Protein content of Methylocystis sp. strain SC2 grown on methane with 1 mM ammonium (1 to 376 of 1880)

Methylocystis sp. SC2 is an alphaproteobacterial methanotroph that uses methane as its sole carbon and energy source, oxidising it to methanol with the membrane-bound particulate methane monooxygenase (pMMO). These cells were grown on methane in mineral salts medium with 1 mM ammonium, the standard growth condition for the strain, and harvested in mid-exponential phase for whole-cell proteomics.

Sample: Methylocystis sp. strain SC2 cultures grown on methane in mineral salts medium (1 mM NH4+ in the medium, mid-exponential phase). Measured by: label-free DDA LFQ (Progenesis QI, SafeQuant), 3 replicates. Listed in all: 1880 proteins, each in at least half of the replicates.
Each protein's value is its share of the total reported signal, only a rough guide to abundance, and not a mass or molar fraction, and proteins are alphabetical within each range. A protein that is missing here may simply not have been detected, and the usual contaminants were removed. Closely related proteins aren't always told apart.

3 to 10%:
- groL 60 kDa chaperonin
- mxaF Methanol dehydrogenase MxaF
- pmoB Particulate Methane Monooxygenase subunit B

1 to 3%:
- atpD ATP synthase subunit beta
- BN69_0212 Phasin
- BN69_0652 Glutamine synthetase
- BN69_1171 Citryl-CoA lyase
- BN69_1178 Aminotransferase class V
- BN69_3068 Acetyl-CoA acetyltransferase
- fae Formaldehyde activating enzyme
- fusA Elongation factor G
- rplL 50S ribosomal protein L7/L12
- tuf Elongation factor Tu

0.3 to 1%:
- ahcY Adenosylhomocysteinase
- atpA ATP synthase subunit alpha
- BN69_0229 Cold-shock DNA-binding domain protein
- BN69_0484 Rubrerythrin
- BN69_0709 30S ribosomal protein S1
- BN69_0908 S-adenosylmethionine synthase
- BN69_0954 Uncharacterized protein
- BN69_1107 Phasin
- BN69_1331 NAD(P)(+) transhydrogenase (AB-specific)
- BN69_1357 Formaldehyde-activating enzyme
- BN69_1942 Acyl-CoA dehydrogenase domain-containing protein
- BN69_1964 Carboxyl-terminal protease
- BN69_2110 Uncharacterized protein
- BN69_2283 Glyceraldehyde-3-phosphate dehydrogenase
- BN69_2394 Polysaccharide biosynthesis protein
- BN69_2434 Invasion associated locus B family protein
- BN69_2923 Peptidylprolyl isomerase
- BN69_3067 Acetoacetyl-CoA reductase
- BN69_3142 Outer membrane protein assembly complex, YaeT protein
- BN69_3566 Cold-shock family protein
- dnaK Chaperone protein DnaK
- eno Enolase
- fhs Formate--tetrahydrofolate ligase
- glyA Serine hydroxymethyltransferase
- groS 10 kDa chaperonin
- ndk Nucleoside diphosphate kinase
- pnp Polyribonucleotide nucleotidyltransferase
- rne Ribonuclease E
- rpoA DNA-directed RNA polymerase subunit alpha
- rpoB DNA-directed RNA polymerase subunit beta
- rpoBC DNA-directed RNA polymerase subunit beta'
- rpsB 30S ribosomal protein S2
- rpsG 30S ribosomal protein S7
- SC2p2_00540 Putative integron gene cassette protein
- tig Trigger factor
- tsf Elongation factor Ts

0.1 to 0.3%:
- acnA Aconitate hydratase
- acpP Acyl carrier protein
- argG Argininosuccinate synthase
- asd Aspartate-semialdehyde dehydrogenase
- aspS Aspartyl-tRNA synthetase
- atpC ATP synthase epsilon chain
- atpH ATP synthase subunit delta
- BN69_0010 Preprotein translocase, YajC subunit
- BN69_0308 Cytochrome c class I
- BN69_0350 PRC-barrel domain protein
- BN69_0357 SH3 type 3 domain protein
- BN69_0362 Protein-L-isoaspartate(D-aspartate) O-methyltransferase
- BN69_0441 Putative periplasmic ligand binding sensor protein
- BN69_0691 Outer membrane protein Omp31
- BN69_0705 Formaldehyde-activating enzyme
- BN69_0772 Histone family DNA-binding protein
- BN69_0775 Thioredoxin
- BN69_0819 Uncharacterized protein
- BN69_0851 Uncharacterized protein
- BN69_0871 Peroxidase
- BN69_0988 Uncharacterized protein
- BN69_1029 Histone family protein DNA-binding protein
- BN69_1052 Methylene-tetrahydromethanopterin dehydrogenase
- BN69_1075 Uncharacterized protein
- BN69_1173 Succinyl-CoA ligase
- BN69_1177 D-isomer specific 2-hydroxyacid dehydrogenase, NAD-binding
- BN69_1183 Uncharacterized protein
- BN69_1199 Phospho-2-dehydro-3-deoxyheptonate aldolase
- BN69_1363 PQQ-dependent dehydrogenase, methanol/ethanol family
- BN69_1426 Polyketide synthase
- BN69_1450 NAD-dependent formate dehydrogenase, alpha subunit
- BN69_1451 NADH dehydrogenase (Quinone)
- BN69_1505 Uncharacterized protein
- BN69_1564 Uncharacterized protein
- BN69_1729 GTP-binding protein TypA (Tyrosine phosphorylated protein A)
- BN69_1948 Crotonyl-CoA reductase
- BN69_1990 Succinyl-CoA ligase
- BN69_2009 Uncharacterized protein
- BN69_2014 PfkB family carbohydrate kinase
- BN69_2015 Peptidyl-prolyl cis-trans isomerase
- BN69_2035 HpcH/HpaI aldolase
- BN69_2064 FHA domain containing protein
- BN69_2079 NAD dependent epimerase/dehydratase family protein
- BN69_2094 Electron transfer flavoprotein alpha/beta-subunit
- BN69_2095 Electron transfer flavoprotein alpha subunit
- BN69_2096 3-hydroxyacyl-CoA dehydrogenase, NAD-binding
- BN69_2120 Transcriptional regulator, MucR family
- BN69_2123 Helicase domain protein
- BN69_2153 Uncharacterized protein
- BN69_2175 OmpW family protein
- BN69_2452 Ferredoxin--NADP reductase
- BN69_2520 Preprotein translocase, SecG subunit
- BN69_2571 Extracellular solute-binding protein family 3
- BN69_2572 Cytochrome c class I
- BN69_2573 Methanol dehydrogenase [cytochrome c] subunit 2
- BN69_2580 MxaD protein/polyketide cyclase/dehydrase
- BN69_2723 Transcriptional regulator, MucR family
- BN69_2957 Uncharacterized protein
- BN69_2979 ErfK/YbiS/YcfS/YnhG family protein
- BN69_3048 Cytochrome c oxidase subunit 2
- BN69_3147 Single-stranded DNA-binding protein
- BN69_3190 Uncharacterized protein
- BN69_3198 Carbamoyl-phosphate synthase L chain ATP-binding
- BN69_3203 Carbonic anhydrase
- BN69_3219 Succinate dehydrogenase flavoprotein subunit
- BN69_3277 DSBA oxidoreductase
- BN69_3308 Uncharacterized protein
- BN69_3350 Uncharacterized protein
- BN69_3377 ABC transporter related protein
- BN69_3502 Peptidylprolyl isomerase
- BN69_3520 Uncharacterized protein
- BN69_3526 Inosine-5'-monophosphate dehydrogenase
- BN69_3531 Cytochrome-c peroxidase
- BN69_3539 Uncharacterized protein
- BN69_3544 Superoxide dismutase
- BN69_3582 Glutamate synthase
- BN69_3596 Peptidyl-prolyl cis-trans isomerase cyclophilin type
- clpP ATP-dependent Clp protease proteolytic subunit
- frr Ribosome-recycling factor
- ftsH1 ATP-dependent zinc metalloprotease FtsH
- fumC Fumarate hydratase class II
- gmd GDP-mannose 4,6-dehydratase
- hcp Hydroxylamine reductase
- hppA K(+)-insensitive pyrophosphate-energized proton pump
- htpG Chaperone protein HtpG
- ilvC Ketol-acid reductoisomerase
- infB Translation initiation factor IF-2
- leuB 3-isopropylmalate dehydrogenase
- mch Methenyltetrahydromethanopterin cyclohydrolase
- nrdJ Ribonucleotide reductase
- nuoG NADH-quinone oxidoreductase
- nusA Transcription termination/antitermination protein NusA
- pepA Probable cytosol aminopeptidase
- pmoC Particulate Methane Monooxigenase subunit C
- rho Transcription termination factor Rho
- rplA 50S ribosomal protein L1
- rplB 50S ribosomal protein L2
- rplC 50S ribosomal protein L3
- rplD 50S ribosomal protein L4
- rplE 50S ribosomal protein L5
- rplF 50S ribosomal protein L6
- rplI 50S ribosomal protein L9
- rplJ 50S ribosomal protein L10
- rplM 50S ribosomal protein L13
- rplO 50S ribosomal protein L15
- rplP 50S ribosomal protein L16
- rplQ 50S ribosomal protein L17
- rplS 50S ribosomal protein L19
- rplY 50S ribosomal protein L25
- rpmE 50S ribosomal protein L31
- rpoD RNA polymerase sigma factor RpoD
- rpsC 30S ribosomal protein S3
- rpsD 30S ribosomal protein S4
- rpsE 30S ribosomal protein S5
- rpsF 30S ribosomal protein S6
- rpsH 30S ribosomal protein S8
- rpsI 30S ribosomal protein S9
- rpsK 30S ribosomal protein S11
- rpsM 30S ribosomal protein S13
- rpsQ 30S ribosomal protein S17
- rpsS 30S ribosomal protein S19
- secA Protein translocase subunit SecA
- secB Protein-export protein SecB
- sucC1 Succinyl-CoA ligase
- sucC2 Succinyl-CoA ligase

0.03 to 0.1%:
- accA Acetyl-coenzyme A carboxylase carboxyl transferase subunit alpha
- alaS Alanine--tRNA ligase
- apt Adenine phosphoribosyltransferase
- argD Acetylornithine aminotransferase
- argJ Arginine biosynthesis bifunctional protein ArgJ
- argS Arginine--tRNA ligase
- atpF ATP synthase subunit b
- atpG ATP synthase gamma chain
- BN69_0037 Citrate synthase
- BN69_0059 Sporulation domain-containing protein
- BN69_0124 Uncharacterized protein
- BN69_0190 Branched-chain amino acid transferase
- BN69_0237 Uncharacterized protein
- BN69_0267 ATPase associated with various cellular activities AAA_3
- BN69_0351 MaoC domain protein dehydratase
- BN69_0361 Type I secretion outer membrane protein, TolC family
- BN69_0365 Cysteine synthase A
- BN69_0378 Uncharacterized protein
- BN69_0399 HflK protein
- BN69_0400 Protein HflC
- BN69_0401 Protease Do
- BN69_0419 Outer membrane lipoprotein omp16 (Peptidoglycan-associated lipoprotein)
- BN69_0432 Oxidoreductase FAD/NAD(P)-binding domain protein
- BN69_0447 Tetratricopeptide TPR_2
- BN69_0453 Putative outermembrane protein
- BN69_0485 O-methyltransferase family 2
- BN69_0487 Uncharacterized protein
- BN69_0528 Cobalamin synthesis protein P47K
- BN69_0565 Periplasmic glucan biosynthesis protein MdoG
- BN69_0585 Formylmethanofuran dehydrogenase subunit A
- BN69_0586 Tungsten-containing formylmethanofuran dehydrogenase, subunit B
- BN69_0617 Apolipoprotein A1/A4/E family protein
- BN69_0619 Uncharacterized protein
- BN69_0643 Electron-transferring-flavoprotein dehydrogenase
- BN69_0651 Nitrogen regulatory protein P-II
- BN69_0711 Uncharacterized protein
- BN69_0714 DSBA oxidoreductase
- BN69_0740 Uncharacterized protein
- BN69_0752 Acyl carrier protein
- BN69_0753 Methylmalonyl-CoA mutase
- BN69_0755 Peptidoglycan-binding domain 1 protein
- BN69_0774 Carboxyl transferase
- BN69_0784 Penicillin-binding protein, 1A family
- BN69_0799 Uncharacterized protein
- BN69_0892 Uncharacterized protein
- BN69_0955 Oligoendopeptidase, pepF/M3 family
- BN69_0965 Glycine amidinotransferase
- BN69_0980 ABC superfamily ATP binding cassette transporter, membrane protein
- BN69_1017 Uncharacterized protein
- BN69_1018 Uncharacterized protein
- BN69_1090 UTP-glucose-1-phosphate uridylyltransferase
- BN69_1108 Uncharacterized protein
- BN69_1168 Hydroxypyruvate reductase
- BN69_1175 Formiminotransferase-cyclodeaminase
- BN69_1176 Methylenetetrahydrofolate dehydrogenase (NADP(+))
- BN69_1208 Transcriptional regulator
- BN69_1228 MORN motif containing protein
- BN69_1289 Uncharacterized protein
- BN69_1316 Enoyl-[acyl-carrier-protein] reductase
- BN69_1320 Peptidase M16 domain protein
- BN69_1321 Peptidase M16 domain protein
- BN69_1333 NAD(P) transhydrogenase subunit beta
- BN69_1338 MotA/TolQ/ExbB proton channel
- BN69_1339 Biopolymer transport protein ExbD/TolR
- BN69_1374 Cobalt chelatase, pCobS small subunit
- BN69_1380 ErfK/YbiS/YcfS/YnhG family protein
- BN69_1383 TonB-dependent receptor
- BN69_1385 Uncharacterized protein
- BN69_1554 TonB-dependent outer membrane receptor plug
- BN69_1577 Aldehyde dehydrogenase
- BN69_1673 Poly(R)-hydroxyalkanoic acid synthase, class I
- BN69_1691 Nitrilase/cyanide hydratase and apolipoprotein N-acyltransferase
- BN69_1703 Uncharacterized protein
- BN69_1898 Ferroxidase
- BN69_1950 Methylmalonyl-CoA mutase, large subunit
- BN69_1957 Homospermidine synthase
- BN69_1973 DNA polymerase III subunit beta
- BN69_2041 Cytochrome-c peroxidase
- BN69_2078 Transaldolase
- BN69_2086 NAD-dependent epimerase/dehydratase
- BN69_2117 GreA/GreB family elongation factor
- BN69_2124 Mannose-1-phosphate guanylyltransferase/mannose-6-phosphate isomerase
- BN69_2152 Citryl-CoA lyase
- BN69_2154 HemY domain protein
- BN69_2179 Glutaredoxin
- BN69_2187 3-oxoacyl-[acyl-carrier-protein] synthase 2
- BN69_2189 3-oxoacyl-(Acyl-carrier-protein) reductase
- BN69_2195 Putative DNA sulfur modification protein DndB
- BN69_2203 Sigma 54 modulation protein/ribosomal protein S30EA
- BN69_2224 Nucleotide sugar dehydrogenase
- BN69_2225 Malic enzyme
- BN69_2235 Carbonic anhydrase
- BN69_2259 Coenzyme A transferase
- BN69_2313 UspA domain-containing protein
- BN69_2314 Uncharacterized protein
- BN69_2315 Glyoxylate reductase
- BN69_2321 Beta-ketoacyl synthase
- BN69_2382 Methyltransferase FkbM family
- BN69_2384 Uncharacterized protein
- BN69_2386 SAM-dependent methyltransferases
- BN69_2393 NAD-dependent epimerase/dehydratase
- BN69_2451 Ferredoxin
- BN69_2456 NAD-dependent epimerase/dehydratase
- BN69_2498 Putative hemolysin-type calcium binding protein
- BN69_2530 Host attachment protein
- BN69_2549 Uncharacterized protein
- BN69_2554 Transketolase
- BN69_2555 Fructose-bisphosphate aldolase, class II, Calvin cycle subtype
- BN69_2756 Glyoxalase/bleomycin resistance protein/dioxygenase
- BN69_2778 Tetratricopeptide TPR_1 repeat-containing protein
- BN69_2850 Uncharacterized protein
- BN69_2851 Hopanoid biosynthesis associated RND transporter like protein HpnN
- BN69_2986 Methyltransferase type 11
- BN69_2989 PEBP family protein
- BN69_2993 O-acetylhomoserine/O-acetylserine sulfhydrylase
- BN69_3103 Protease Do
- BN69_3164 Putative TonB-dependent siderophore receptor
- BN69_3224 Outer-membrane lipoprotein carrier protein
- BN69_3264 Polyketide cyclase/dehydrase
- BN69_3274 Acetyl-CoA carboxylase, biotin carboxylase
- BN69_3275 Acetyl-CoA carboxylase, biotin carboxyl carrier protein
- BN69_3297 Tetratricopeptide TPR_1 repeat-containing protein
- BN69_3313 Colicin V production protein
- BN69_3319 SmpA/OmlA domain-containing protein
- BN69_3344 Methylmalonyl-CoA mutase, large subunit
- BN69_3356 3-hydroxyacyl-CoA dehydrogenase NAD-binding
- BN69_3455 Import inner membrane translocase subunit Tim44
- BN69_3458 Phosphoglucomutase/phosphomannomutase alpha/beta/alpha domain I
- BN69_3537 Copper resistance protein CopC
- BN69_3541 Aminotransferase class I and II
- BN69_3565 Pyruvate kinase
- BN69_3584 Glutamate synthase, NADH/NADPH, small subunit
- BN69_3595 Peptidylprolyl isomerase
- BN69_3638 Cold-shock DNA-binding domain protein
- carB Carbamoyl-phosphate synthase large chain
- clpB Chaperone protein ClpB
- clpX ATP-dependent Clp protease ATP-binding subunit ClpX
- dapA 4-hydroxy-tetrahydrodipicolinate synthase
- dapD 2,3,4,5-tetrahydropyridine-2,6-dicarboxylate N-succinyltransferase
- dxs 1-deoxy-D-xylulose-5-phosphate synthase
- efp Translation elongation factor P (EF-P)
- ffh Signal recognition particle protein
- ffsA Formylmethanofuran--tetrahydromethanopterin formyltransferase
- ftsZ Cell division protein FtsZ
- gatA Glutamyl-tRNA(Gln) amidotransferase subunit A
- gatB Aspartyl/glutamyl-tRNA(Asn/Gln) amidotransferase subunit B
- glmM Phosphoglucosamine mutase
- glmS Glutamine--fructose-6-phosphate aminotransferase [isomerizing]
- greA Transcription elongation factor GreA
- gshB Glutathione synthetase
- gyrA DNA gyrase subunit A
- hisD Histidinol dehydrogenase
- hslU ATP-dependent protease ATPase subunit HslU
- ileS Isoleucine--tRNA ligase
- ilvD Dihydroxy-acid dehydratase
- ispG 4-hydroxy-3-methylbut-2-en-1-yl diphosphate synthase (flavodoxin)
- lepA Elongation factor 4
- leuA 2-isopropylmalate synthase
- leuC 3-isopropylmalate dehydratase large subunit
- leuD 3-isopropylmalate dehydratase small subunit
- leuS Leucine--tRNA ligase
- lon Lon protease
- mdh Malate dehydrogenase
- minD Site-determining protein
- murA UDP-N-acetylglucosamine 1-carboxyvinyltransferase
- nosZ Nitrous oxide reductase NosZ
- nuoC NADH-quinone oxidoreductase subunit C
- nuoD NADH-quinone oxidoreductase subunit D
- nuoE NADH-quinone oxidoreductase subunit E (NADH dehydrogenase I subunit E)
- nuoF NADH-quinone oxidoreductase subunit F (NADH dehydrogenase I subunit F)
- nusG Transcription termination/antitermination protein NusG
- oxaA Membrane protein insertase YidC
- pfp Pyrophosphate--fructose 6-phosphate 1-phosphotransferase
- pgk Phosphoglycerate kinase
- pheT Phenylalanine--tRNA ligase beta subunit
- pqqC Pyrroloquinoline-quinone synthase
- proS Proline--tRNA ligase
- purA Adenylosuccinate synthetase
- purL Phosphoribosylformylglycinamidine synthase subunit PurL
- rph Ribonuclease PH
- rplK 50S ribosomal protein L11
- rplN 50S ribosomal protein L14
- rplT 50S ribosomal protein L20
- rplV 50S ribosomal protein L22
- rplW 50S ribosomal protein L23
- rplX 50S ribosomal protein L24
- rpmB 50S ribosomal protein L28
- rpmD 50S ribosomal protein L30
- rpoZ DNA-directed RNA polymerase subunit omega
- rpsJ 30S ribosomal protein S10
- rpsL 30S ribosomal protein S12
- rpsO 30S ribosomal protein S15
- rpsP 30S ribosomal protein S16
- rpsT 30S ribosomal protein S20
- SC2p1_00870 TonB-dependent receptor plug
- SC2p1_00910 Uncharacterized protein
- SC2p2_01200 Multicopper oxidase type 1
- secD Protein translocase subunit SecD
- serS Serine--tRNA ligase
- thrS Threonine--tRNA ligase
- topA DNA topoisomerase 1
- ubiE Ubiquinone/menaquinone biosynthesis C-methyltransferase UbiE

The methane oxidation pathway dominates the top of the list: pMMO subunit B, the methanol dehydrogenase large subunit MxaF and formaldehyde-activating enzyme are among the most abundant proteins, alongside the chaperonin GroEL and elongation factor Tu. Two phasins, acetyl-CoA acetyltransferase and acetoacetyl-CoA reductase point to active polyhydroxybutyrate storage. The membrane-embedded pMMO subunits PmoA and PmoC solubilise poorly with this method, so PmoB's prominence partly reflects extraction efficiency.